Annexin (Anxa1), Cricetulus griseus [G3I5L3]

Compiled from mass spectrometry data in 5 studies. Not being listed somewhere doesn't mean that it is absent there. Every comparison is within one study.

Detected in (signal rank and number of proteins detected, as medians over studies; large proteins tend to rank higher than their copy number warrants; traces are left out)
* CHO-K1 cells	no. 32 of 3700 (4 studies, 6 to 55)
* CHO-K1GS cells	no. 340 of 4700 (1 study)

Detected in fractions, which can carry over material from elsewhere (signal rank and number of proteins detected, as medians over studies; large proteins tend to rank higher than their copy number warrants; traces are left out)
* CHO cells, culture medium	no. 29 of 1400 (1 study)
* CHO-K1 cells, microvesicles	no. 22 of 300 (1 study)
* CHO-K1 cells, extracellular vesicles	no. 23 of 280 (1 study)

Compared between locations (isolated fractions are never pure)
* small extracellular vesicles vs microvesicles, late death phase — Cricetulus griseus CHO-K1 cells — 7.6x lower (n=2)
* small extracellular vesicles vs soluble host cell protein, logarithmic phase — Cricetulus griseus CHO-K1 cells — 8.1x higher (n=2)